**Danio rerio IF rod domain-containing protein (krt94)**

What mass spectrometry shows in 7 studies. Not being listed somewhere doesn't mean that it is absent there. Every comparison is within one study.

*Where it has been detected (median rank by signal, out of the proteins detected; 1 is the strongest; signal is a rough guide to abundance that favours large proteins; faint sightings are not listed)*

atrium  no. 120 of 5300 (1 study)
heart atrium  no. 87 of 830 (1 study)
ventricle  no. 220 of 5000 (1 study)
heart  no. 160 of 1200 (1 study)
larval trunk  no. 600 of 5700 (1 study)
endothelial cells  no. 520 of 2000 (1 study)
heart ventricle  no. 260 of 440 (1 study)

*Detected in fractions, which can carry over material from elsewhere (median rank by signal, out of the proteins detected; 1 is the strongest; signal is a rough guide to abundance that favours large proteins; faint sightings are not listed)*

brain, myelin  no. 96 of 480 (1 study)